PA4963, ABC-type transport auxiliary lipoprotein component domain-containing protein in Pseudomonas aeruginosa

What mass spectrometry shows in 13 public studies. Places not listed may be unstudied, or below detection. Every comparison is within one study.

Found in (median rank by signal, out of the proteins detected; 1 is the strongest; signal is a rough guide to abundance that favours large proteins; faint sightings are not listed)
cultured cells (Pseudomonas aeruginosa with Pseudomonas phage WCHPA-P1) [rank 890 of 3400 (1 study)]
cultured cells [rank 880 of 2800 (9 studies, middle half 760 to 1300)]
cultured cells (Pseudomonas aeruginosa with Pseudomonas phage phiKZ) [rank 1100 of 3000 (2 studies, 630 to 1700)]
intracellular in epithelial cells (Pseudomonas aeruginosa with Homo sapiens) [rank 1600 of 4200 (1 study)]

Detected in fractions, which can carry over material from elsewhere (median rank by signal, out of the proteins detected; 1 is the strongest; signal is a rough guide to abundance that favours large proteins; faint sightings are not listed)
cultured cells, extracellular vesicles [rank 310 of 1500 (2 studies, 210 to 420)]

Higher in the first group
carbenicillin (4 h) vs untreated 4 h control — Pseudomonas aeruginosa clinical isolate LESB58 grown in cation-adjusted Mueller-Hinton broth — 1.7x (n=4)
oxaborole-resistant mutant 11 vs wild type — Pseudomonas aeruginosa cultured in LB medium to early stationary phase — 1.5x (n=4)